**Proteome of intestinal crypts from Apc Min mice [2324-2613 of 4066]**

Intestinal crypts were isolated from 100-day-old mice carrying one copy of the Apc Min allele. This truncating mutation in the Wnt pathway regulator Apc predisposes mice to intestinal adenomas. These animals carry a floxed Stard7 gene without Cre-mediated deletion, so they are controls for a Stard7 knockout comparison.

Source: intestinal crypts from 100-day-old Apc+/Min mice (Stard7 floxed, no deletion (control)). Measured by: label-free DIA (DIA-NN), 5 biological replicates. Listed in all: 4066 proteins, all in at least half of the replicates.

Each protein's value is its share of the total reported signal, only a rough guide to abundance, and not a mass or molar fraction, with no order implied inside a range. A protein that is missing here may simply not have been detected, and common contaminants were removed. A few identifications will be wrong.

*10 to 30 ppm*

| gene | name |
| --- | --- |
| Aatf | Protein AATF |
| Acaca | Acetyl-CoA carboxylase 1 |
| Acyp1 | Acylphosphatase-1 |
| Adar | Double-stranded RNA-specific adenosine deaminase |
| Adsl | Adenylosuccinate lyase |
| Ak4 | Adenylate kinase 4, mitochondrial |
| Akap13 | A-kinase anchor protein 13 |
| Akr7a2 | Aflatoxin B1 aldehyde reductase member 2 |
| Aldh3b2 | Aldehyde dehydrogenase family 3 member B2 |
| Amfr | E3 ubiquitin-protein ligase AMFR |
| Ampd3 | AMP deaminase 3 |
| Ankhd1 | Ankyrin repeat and KH domain-containing 1 |
| Ap1m2 | AP-1 complex subunit mu-2 |
| Ap3b1 | AP-3 complex subunit beta-1 |
| Arfgef1 | Brefeldin A-inhibited guanine nucleotide-exchange protein 1 |
| Arfgef2/Arfgef1 | Brefeldin A-inhibited guanine nucleotide-exchange protein 2 |
| Arg2 | Arginase-2, mitochondrial |
| Arid1a | AT-rich interactive domain-containing protein 1A |
| Atn1 | Atrophin-1 |
| Atp5mk | ATP synthase F(0) complex subunit k, mitochondrial |
| B3galt5 | Beta-1,3-galactosyltransferase 5 |
| B4galnt3 | Beta-1,4-N-acetylgalactosaminyltransferase 3 |
| Babam1 | BRISC and BRCA1-A complex member 1 |
| Baiap2 | BAR/IMD domain-containing adapter protein 2 |
| Baiap2l2 | BAR/IMD domain-containing adapter protein 2-like 2 |
| Bola1 | BolA-like protein 1 |
| Bop1 | Ribosome biogenesis protein BOP1 |
| Bphl | Serine hydrolase BPHL |
| Bud31 | Protein BUD31 homolog |
| Card10 | Caspase recruitment domain-containing protein 10 |
| Casp7 | Caspase-7 |
| Casz1 | Zinc finger protein castor homolog 1 |
| Cbfb | Core-binding factor subunit beta |
| Cdk13 | Cyclin-dependent kinase 13 |
| Cdk5 | Cyclin-dependent kinase 5 |
| Cdx1 | Homeobox protein CDX-1 |
| Celsr1 | Cadherin EGF LAG seven-pass G-type receptor 1 |
| Cenatac | Centrosomal AT-AC splicing factor |
| Cfdp1 | Craniofacial development protein 1 |
| Chchd1 | Small ribosomal subunit protein mS37 |
| Chchd5 | Coiled-coil-helix-coiled-coil-helix domain-containing protein 5 |
| Chmp2b | Charged multivesicular body protein 2b |
| Chp1 | Calcineurin B homologous protein 1 |
| Ciao2b | Cytosolic iron-sulfur assembly component 2B |
| Clcn2 | Chloride channel protein 2 |
| Cln6 | Ceroid-lipofuscinosis, neuronal 6 |
| Clns1a | Methylosome subunit pICln |
| Cpox | Oxygen-dependent coproporphyrinogen-III oxidase, mitochondrial |
| Cracr2a | EF-hand calcium-binding domain-containing protein 4B |
| Creb1 | Cyclic AMP-responsive element-binding protein 1 |
| Ctdp1 | RNA polymerase II subunit A C-terminal domain phosphatase |
| Cth | Cystathionine gamma-lyase |
| Ctps1 | CTP synthase 1 |
| Ctsc | Dipeptidyl peptidase 1 |
| Cwh43 | PGAP2-interacting protein |
| Cxxc1 | CXXC-type zinc finger protein 1 |
| Czib | CXXC motif containing zinc binding protein |
| Dcaf5 | DDB1- and CUL4-associated factor 5 |
| Ddx28 | Probable ATP-dependent RNA helicase DDX28 |
| Ddx50 | ATP-dependent RNA helicase DDX50 |
| Ddx60 | DExD/H box helicase 60 |
| Decr2 | Peroxisomal 2,4-dienoyl-CoA reductase [(3E)-enoyl-CoA-producing] |
| Defa23 | Alpha-defensin 23 |
| Dhx29 | ATP-dependent RNA helicase DHX29 |
| Dnaaf5 | Dynein axonemal assembly factor 5 |
| Dnajc2 | DnaJ homolog subfamily C member 2 |
| Dnm1l | Dynamin-1-like protein |
| Dock7 | Dedicator of cytokinesis protein 7 |
| Dpp3 | Dipeptidyl peptidase 3 |
| Dtymk | Thymidylate kinase |
| Eci2 | Enoyl-CoA delta isomerase 2 |
| Edc4 | Enhancer of mRNA-decapping protein 4 |
| Eef2k | Eukaryotic elongation factor 2 kinase |
| Ehbp1l1 | EH domain-binding protein 1-like protein 1 |
| Ei24 | Etoposide-induced protein 2.4 |
| Eif3j1 | Eukaryotic translation initiation factor 3 subunit J-A |
| Ell | RNA polymerase II elongation factor ELL |
| Elob | Elongin-B |
| Emc4 | ER membrane protein complex subunit 4 |
| Eno3 | Beta-enolase |
| Entpd5 | Ectonucleoside triphosphate diphosphohydrolase 5 |
| Erc1 | ELKS/Rab6-interacting/CAST family member 1 |
| Fbxo42 | F-box only protein 42 |
| Fdx1 | Adrenodoxin, mitochondrial |
| Fdx2 | Ferredoxin-2, mitochondrial |
| Fgb | Fibrinogen beta chain |
| Fiz1 | Flt3-interacting zinc finger protein 1 |
| Fmr1 | Fragile X messenger ribonucleoprotein 1 |
| Fnbp4 | Formin-binding protein 4 |
| Fut4 | Alpha-(1,3)-fucosyltransferase 4 |
| Fxr1 | RNA-binding protein FXR1 |
| Gal3st2 | Galactose-3-O-sulfotransferase 2 |
| Gar1 | H/ACA ribonucleoprotein complex subunit 1 |
| Gatad2b | Transcriptional repressor p66-beta |
| Gga1 | ADP-ribosylation factor-binding protein GGA1 |
| Ggt6 | Glutathione hydrolase 6 |
| Golga3 | Golgin subfamily A member 3 |
| Golim4 | Golgi integral membrane protein 4 |
| Gpkow | G-patch domain and KOW motifs-containing protein |
| Gtf2b | Transcription initiation factor IIB |
| Gtf2f2 | General transcription factor IIF subunit 2 |
| Gtpbp4 | GTP-binding protein 4 |
| Gyg1 | Glycogenin-1 |
| Gzmb | Granzyme B(G,H) |
| Hdac4 | Histone deacetylase 4 |
| Hibadh | 3-hydroxyisobutyrate dehydrogenase, mitochondrial |
| Hpdl | 4-hydroxyphenylpyruvate dioxygenase-like protein |
| Hspa1l | Heat shock 70 kDa protein 1-like |
| Igkv1-110 | Immunoglobulin kappa variable 1-110 |
| Incenp | Inner centromere protein |
| Ints1 | Integrator complex subunit 1 |
| Irf2bp1 | Interferon regulatory factor 2-binding protein 1 |
| Irf9 | Interferon regulatory factor 9 |
| Isoc2a | Isochorismatase domain-containing protein 2A |
| Kif13a | Kinesin-like protein KIF13A |
| Klf4 | Krueppel-like factor 4 |
| Kmt2a | Histone-lysine N-methyltransferase 2A |
| Kmt2c | Histone-lysine N-methyltransferase 2C |
| Lars2 | Probable leucine--tRNA ligase, mitochondrial |
| Lcor | Ligand-dependent corepressor |
| Lemd2 | LEM domain-containing protein 2 |
| Lemd3 | Inner nuclear membrane protein Man1 |
| Lgals9 | Galectin-9 |
| Lias | Lipoyl synthase, mitochondrial |
| Lrch1 | Leucine-rich repeat and calponin homology domain-containing protein 1 |
| Lrp1 | Prolow-density lipoprotein receptor-related protein 1 |
| Mafk | Transcription factor MafK |
| Mak16 | Protein MAK16 homolog |
| Maob | Amine oxidase [flavin-containing] B |
| Map2k2 | Dual specificity mitogen-activated protein kinase kinase 2 |
| Mark2 | Serine/threonine-protein kinase MARK2 |
| Mat2a | S-adenosylmethionine synthase isoform type-2 |
| Mcat | Malonyl-CoA-acyl carrier protein transacylase, mitochondrial |
| Mcm2 | DNA replication licensing factor MCM2 |
| Mcrip2 | MAPK regulated corepressor interacting protein 2 |
| Mdc1 | Mediator of DNA damage checkpoint protein 1 |
| Mep1b | Meprin A subunit beta |
| Mink1 | Misshapen-like kinase 1 |
| Mlkl | Mixed lineage kinase domain-like protein |
| Morf4l2 | Mortality factor 4-like protein 2 |
| Mrpl16 | Large ribosomal subunit protein uL16m |
| Mrpl39 | Large ribosomal subunit protein mL39 |
| Mrps11 | Small ribosomal subunit protein uS11m |
| Mthfd2 | Bifunctional methylenetetrahydrofolate dehydrogenase/cyclohydrolase, mitochondrial |
| Mthfsl | 5-formyltetrahydrofolate cyclo-ligase |
| Mtif2 | Translation initiation factor IF-2, mitochondrial |
| Mtus1 | Microtubule-associated tumor suppressor 1 homolog |
| Mycn | N-myc proto-oncogene protein |
| Myo5c | Myosin VC |
| Nagpa | N-acetylglucosamine-1-phosphodiester alpha-N-acetylglucosaminidase |
| Nat10 | RNA cytidine acetyltransferase |
| Naxd | ATP-dependent (S)-NAD(P)H-hydrate dehydratase |
| Ncor2 | Nuclear receptor corepressor 2 |
| Ndufaf7 | Protein arginine methyltransferase NDUFAF7, mitochondrial |
| Nelfa | Negative elongation factor A |
| Nenf | Neudesin |
| Nfu1 | NFU1 iron-sulfur cluster scaffold homolog, mitochondrial |
| Niban1 | Protein Niban 1 |
| Nop53 | Ribosome biogenesis protein NOP53 |
| Npm3 | Nucleoplasmin-3 |
| Nubp2 | Cytosolic Fe-S cluster assembly factor NUBP2 |
| Nudc | Nuclear migration protein nudC |
| Nutf2 | Nuclear transport factor 2 |
| Oasl2 | 2'-5'-oligoadenylate synthase-like protein 2 |
| Ociad1 | OCIA domain-containing protein 1 |
| Ogfr | Opioid growth factor receptor |
| Oplah | 5-oxoprolinase |
| Parva | Alpha-parvin |
| Paxip1 | PAX-interacting protein 1 |
| Pck2 | Phosphoenolpyruvate carboxykinase [GTP], mitochondrial |
| Pcnt | Pericentrin |
| Pcsk1n | ProSAAS |
| Pcyt2 | Ethanolamine-phosphate cytidylyltransferase |
| Pde12 | 2',5'-phosphodiesterase 12 |
| Pglyrp1 | Peptidoglycan recognition protein 1 |
| Phactr4 | Phosphatase and actin regulator 4 |
| Phc3 | Polyhomeotic-like protein 3 |
| Phf6 | PHD finger protein 6 |
| Pir | Pirin |
| Pitrm1 | Presequence protease, mitochondrial |
| Pkn1 | Serine/threonine-protein kinase N1 |
| Plcd1 | 1-phosphatidylinositol 4,5-bisphosphate phosphodiesterase delta-1 |
| Plcl2 | Inactive phospholipase C-like protein 2 |
| Pld1 | Phospholipase D1 |
| Plekhg3 | Pleckstrin homology domain-containing family G member 3 |
| Plin4 | Perilipin-4 |
| Pofut2 | GDP-fucose protein O-fucosyltransferase 2 |
| Polb | DNA polymerase beta |
| Polr1c | DNA-directed RNA polymerases I and III subunit RPAC1 |
| Prkar2a | cAMP-dependent protein kinase type II-alpha regulatory subunit |
| Prss2 | Anionic trypsin-2 |
| Prune1 | Exopolyphosphatase PRUNE1 |
| Psmd7 | 26S proteasome non-ATPase regulatory subunit 7 |
| Psme3ip1 | PSME3-interacting protein |
| Ptk7 | Inactive tyrosine-protein kinase 7 |
| Pym1 | Partner of Y14 and mago |
| Pzp | Pregnancy zone protein |
| Rab11fip1 | Rab11 family-interacting protein 1 |
| Rab21 | Ras-related protein Rab-21 |
| Rabep1 | Rab GTPase-binding effector protein 1 |
| Rabep2 | Rab GTPase-binding effector protein 2 |
| Rad21 | Double-strand-break repair protein rad21 homolog |
| Rad23b | UV excision repair protein RAD23 homolog B |
| Rap1gap | Rap1 GTPase-activating protein 1 |
| Raph1 | Ras association (RalGDS/AF-6) and pleckstrin homology domains 1 |
| Raver1 | Ribonucleoprotein PTB-binding 1 |
| Rbbp4/Rbbp7 | Histone-binding protein RBBP4 |
| Rbbp9 | Serine hydrolase RBBP9 |
| Rbm27 | RNA-binding protein 27 |
| Rbm8a | RNA-binding protein 8A |
| Rcor1 | REST corepressor 1 |
| Reep6 | Receptor expression-enhancing protein 6 |
| Relch | RAB11-binding protein RELCH |
| Retsat | All-trans-retinol 13,14-reductase |
| Rfk | Riboflavin kinase |
| Rimoc1 | RAB7A-interacting MON1-CCZ1 complex subunit 1 |
| Rmdn3 | Regulator of microtubule dynamics protein 3 |
| Rnase4 | Ribonuclease 4 |
| Rnasel | 2-5A-dependent ribonuclease |
| Rnf20 | E3 ubiquitin-protein ligase BRE1A |
| Rnmt | mRNA cap guanine-N(7) methyltransferase |
| Rnpep | Aminopeptidase B |
| Rprd2 | Regulation of nuclear pre-mRNA domain-containing protein 2 |
| Rps6kb2 | Ribosomal protein S6 kinase beta-2 |
| Rtn3 | Reticulon-3 |
| Saa1 | Serum amyloid A-1 protein |
| Sae1 | SUMO-activating enzyme subunit 1 |
| Scly | Selenocysteine lyase |
| Sdf2 | Stromal cell-derived factor 2 |
| Septin5 | Septin-5 |
| Sf3a3 | Splicing factor 3A subunit 3 |
| Slc25a10 | Mitochondrial dicarboxylate carrier |
| Slc4a1ap | Solute carrier family 4 (anion exchanger), member 1, adaptor protein |
| Slc4a2 | Anion exchange protein 2 |
| Smarcc1/Smarcc2 | SWI/SNF complex subunit SMARCC1 |
| Smarcd2 | SWI/SNF-related matrix-associated actin-dependent regulator of chromatin subfamily D member 2 |
| Snapin | SNARE-associated protein Snapin |
| Snrnp200 | U5 small nuclear ribonucleoprotein 200 kDa helicase |
| Snx4 | Sorting nexin-4 |
| Spast | Spastin |
| Srp72 | Signal recognition particle subunit SRP72 |
| Srprb | Signal recognition particle receptor subunit beta |
| Ssrp1 | FACT complex subunit SSRP1 |
| Stk10 | Serine/threonine-protein kinase 10 |
| Stk24 | Serine/threonine-protein kinase 24 |
| Stk38l | Serine/threonine-protein kinase 38-like |
| Stoml2 | Stomatin-like protein 2, mitochondrial |
| Stx4 | Syntaxin-4 |
| Stxbp2 | Syntaxin-binding protein 2 |
| Swap70 | Switch-associated protein 70 |
| Tanc1 | Protein TANC1 |
| Taok3 | Serine/threonine-protein kinase TAO3 |
| Tarbp1 | tRNA (guanosine(18)-2'-O)-methyltransferase TARBP1 |
| Tars2 | Threonine--tRNA ligase, mitochondrial |
| Tbc1d15 | TBC1 domain family member 15 |
| Tbc1d4 | TBC1 domain family member 4 |
| Tbrg1 | Transforming growth factor beta regulator 1 |
| Thoc2 | THO complex subunit 2 |
| Tiprl | TIP41-like protein |
| Tmem120a | Transmembrane protein 120A |
| Tmf1 | TATA element modulatory factor |
| Tpx2 | Targeting protein for Xklp2 |
| Trappc3 | Trafficking protein particle complex subunit 3 |
| Trmt5 | tRNA (guanine(37)-N(1))-methyltransferase |
| Tsfm | Elongation factor Ts, mitochondrial |
| Tssc4 | U5 small nuclear ribonucleoprotein TSSC4 |
| Tubb3 | Tubulin beta-3 chain |
| Txndc11 | Thioredoxin domain-containing protein 11 |
| Txnrd1 | Thioredoxin reductase 1, cytoplasmic |
| Txnrd2 | Thioredoxin reductase 2, mitochondrial |
| Ube2d3 | Ubiquitin-conjugating enzyme E2 D3 |
| Ublcp1 | Ubiquitin-like domain-containing CTD phosphatase 1 |
| Ubr5 | E3 ubiquitin-protein ligase UBR5 |
| Ugt2b34 | UDP-glucuronosyltransferase |
| Umps | Uridine 5'-monophosphate synthase |
| Uqcr10 | Cytochrome b-c1 complex subunit 9 |
| Usp8 | Ubiquitin carboxyl-terminal hydrolase 8 |
| Utp18 | U3 small nucleolar RNA-associated protein 18 homolog |
| Utp20 | Small subunit processome component 20 homolog |
| Wapl | Wings apart-like protein homolog |
| Wipf2 | WAS/WASL-interacting protein family member 2 |
| Wtap | Pre-mRNA-splicing regulator WTAP |
| Xrcc1 | DNA repair protein XRCC1 |
| Yrdc | Threonylcarbamoyl-AMP synthase |
| Ythdc1 | YTH domain-containing protein 1 |
| Zbtb7a | Zinc finger and BTB domain-containing protein 7A |
| Zmat2 | Zinc finger matrin-type protein 2 |
| Znf512 | Zinc finger protein 512 |
| Znf740 | Zinc finger protein 740 |
| Znrd2 | Protein ZNRD2 |